**Cer 18:2;O2/18:0**

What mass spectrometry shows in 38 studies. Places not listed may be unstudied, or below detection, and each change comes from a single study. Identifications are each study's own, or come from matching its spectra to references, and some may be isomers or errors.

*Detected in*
• heart (Mus musculus) [4 studies]
• blood plasma (Homo sapiens) [3 studies]
• left ventricle (Homo sapiens) [2 studies]
• brain (Mus musculus) [2 studies]
• blood plasma (Mus musculus) [2 studies]
• basal ganglia (Mus musculus) [2 studies]
• cerebellum (Mus musculus) [2 studies]
• cerebral cortex (Mus musculus) [2 studies]
• hippocampus (Mus musculus) [2 studies]
• hypothalamus (Mus musculus) [2 studies]
• medulla (Mus musculus) [2 studies]
• midbrain (Mus musculus) [2 studies]
• olfactory bulb (Mus musculus) [2 studies]
• pons (Mus musculus) [2 studies]
• thalamus (Mus musculus) [2 studies]
• blood plasma (Canis lupus familiaris) [1 study]
• HEK293 cells (Homo sapiens) [1 study]
• subcutaneous adipose tissue (Homo sapiens) [1 study]
• visceral adipose tissue (Homo sapiens) [1 study]
• melanoma xenograft tumor (Homo sapiens with Mus musculus) [1 study]
• esophagus (Homo sapiens) [1 study]
• Jurkat cells (Homo sapiens) [1 study]
• activated T cell blasts (Homo sapiens) [1 study]
• A375 cells (Homo sapiens) [1 study]
• hippocampus (Homo sapiens) [1 study]
• aortic valve (Homo sapiens) [1 study]
• feces (Homo sapiens) [1 study]
• MIA PaCa-2 cells (Homo sapiens) [1 study]
• blood (Homo sapiens) [1 study]
• RCC4 cells (Homo sapiens) [1 study]
• dorsolateral prefrontal cortex (Homo sapiens) [1 study]
• HT-1080 cells (Homo sapiens) [1 study]
• brain (Mesocricetus auratus) [1 study]
• adrenal gland (Mus musculus) [1 study]
• ear skin (Mus musculus) [1 study]
• eye (Mus musculus) [1 study]
• kidney (Mus musculus) [1 study]
• skeletal muscle (Mus musculus) [1 study]
• small intestine (Mus musculus) [1 study]
• white adipose tissue (Mus musculus) [1 study]
• retina (Mus musculus) [1 study]
• lung airways (Mus musculus) [1 study]
• lung (Mus musculus) [1 study]
• lung (Mus musculus with Mycobacterium tuberculosis) [1 study]
• inguinal adipose tissue (Mus musculus) [1 study]
• perigonadal adipose tissue (Mus musculus) [1 study]
• liver (Mus musculus) [1 study]
• liver (Rattus norvegicus) [1 study]

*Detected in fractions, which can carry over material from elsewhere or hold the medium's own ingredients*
• skeletal muscle, mitochondria (Homo sapiens) [1 study]
• heart, mitochondria (Mus musculus) [1 study]
• skeletal muscle, mitochondria (Mus musculus) [1 study]
• kidney cortex, mitochondria (Rattus norvegicus) [1 study]

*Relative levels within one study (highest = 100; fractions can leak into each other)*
• Mus musculus: hypothalamus 100, hippocampus 93, cerebral cortex 85, basal ganglia 75, down to medulla 5

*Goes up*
• calcific vs mildly diseased section [tricuspid aortic valve tissue from female patients with fibro-calcific aortic valve disease]: 2.1x (n=6)
• calcific vs mildly diseased section [tricuspid aortic valve tissue from male patients with fibro-calcific aortic valve disease]: 1.6x (n=8)
• calcific vs mildly diseased section [bicuspid aortic valve tissue from female patients with fibro-calcific aortic valve disease]: 4.9x (n=4)
• prednisolone (3 days) vs before treatment [blood plasma of fasted adult Beagle dogs in the prednisolone study]: 2.7x (n=8)
• colorectal cancer vs healthy controls [human feces]: 1.7x (n=30)
• long-chain triglyceride ketogenic diet vs control diet [A375 human melanoma xenograft tumors in mice]: 1.6x (n=12)
• obese vs lean, subcutaneous depot [subcutaneous white adipose tissue pools from humans]: 5.4x (n=3)
• obese vs lean, visceral depot [visceral white adipose tissue pools from humans]: 3x (n=3)

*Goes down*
• vemurafenib-resistant vs parental [human A375 melanoma cells]: 3.3x (n=4)
• ranolazine vs no ranolazine, in vemurafenib-resistant cells [human A375 melanoma cells]: 1.9x (n=4)
• swim training (4 weeks) vs non-swimming [blood plasma of adult male FVB/N mice]: 1.7x (n=6)
• 12 weeks after Mycobacterium tuberculosis infection vs uninfected [lung of adult female BALB/c mice]: 1.5x (n=5)

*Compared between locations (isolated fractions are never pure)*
• cerebellum vs cerebral cortex [brain regions of 92-week-old wild-type C57BL/6N mice]: 13x lower (n=16)
• olfactory bulb vs cerebral cortex [brain regions of 92-week-old wild-type C57BL/6N mice]: 5.9x lower (n=15)